Zea mays HMA domain-containing protein (A0A804PJS0)

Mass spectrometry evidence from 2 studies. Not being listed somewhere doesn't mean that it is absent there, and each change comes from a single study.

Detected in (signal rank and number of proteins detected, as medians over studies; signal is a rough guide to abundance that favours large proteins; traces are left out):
- leaf: #630 of 1200 (1 study)

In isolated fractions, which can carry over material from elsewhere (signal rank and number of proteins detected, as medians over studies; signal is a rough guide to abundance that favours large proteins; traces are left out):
- root, soluble fraction: #330 of 1100 (1 study)

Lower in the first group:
- low nitrogen (10% N) vs high nitrogen (100% N) — leaves of popcorn inbred line L80 (low nitrogen use efficiency) at V6 stage — 2.4x (n=3)